== H2bu2 H2B.U histone 2 in Mus musculus [Q9D2U9] ==

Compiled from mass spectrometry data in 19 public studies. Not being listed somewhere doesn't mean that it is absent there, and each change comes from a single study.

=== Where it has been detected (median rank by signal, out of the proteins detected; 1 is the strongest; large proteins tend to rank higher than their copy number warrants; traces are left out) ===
* cortical GFP-negative cells  #60 of 3200 (1 study)
* colon (Mus musculus with Citrobacter rodentium)  #250 of 4700 (1 study)
* pluripotent stem cells  #360 of 7000 (1 study)
* somatosensory cortex  #120 of 250 (1 study)
* muscle-tendon junction  #630 of 3400 (1 study)
* feces (microbial community with Mus musculus)  #220 of 390 (2 studies, 23 to 410)
* tendon  #820 of 3600 (1 study)
* sublingual gland  #850 of 3900 (1 study)
* feces  #590 of 990 (1 study)
* thalamus  #2700 of 8800 (1 study)
* submandibular gland  #2100 of 3900 (1 study)
* large intestine  #3100 of 7300 (1 study)
* alveolar type 2 cells  #2400 of 3700 (1 study)
* stomach  #4000 of 7100 (1 study)

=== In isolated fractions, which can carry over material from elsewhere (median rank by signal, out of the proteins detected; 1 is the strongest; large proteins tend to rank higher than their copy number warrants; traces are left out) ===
* forebrain excitatory neurons, nucleus  #4 of 2100 (1 study)
* cerebellum, synaptic membranes  #64 of 3000 (1 study)
* pluripotent stem cells, chromatin  #91 of 5600 (1 study)
* retina outer nuclear layer, outer nuclear layer  #170 of 3200 (1 study)
* GT1-7 cells, mitochondria  #630 of 3400 (1 study)
* striatum, synaptic membranes  #840 of 3000 (1 study)
* striatum, synaptosomes  #2200 of 7800 (1 study)

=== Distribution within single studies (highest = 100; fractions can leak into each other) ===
* brain 100, large intestine 17, kidney 16, heart 11, down to lung 6

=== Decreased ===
* 24 h activation with anti-CD3/CD28 vs resting, young mice, in naive CD4+ T cells purified from spleens of mice: 2.9x (n=3)

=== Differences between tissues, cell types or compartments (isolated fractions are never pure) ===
* cerebellum vs hippocampus, males, in Mus musculus synaptic membranes: 9.7x higher (n=4)
* outer nuclear layer vs photoreceptor segments, in control mice, in Mus musculus: 9.9x higher (n=6)

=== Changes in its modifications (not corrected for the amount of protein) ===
* T8 phosphorylation (Q9D2U9): pilocarpine-induced status epilepticus vs mock treatment, both 24 h after, diazepam given to both, in hippocampus of adult male C57BL/6N mice: 1.4x lower (n=4)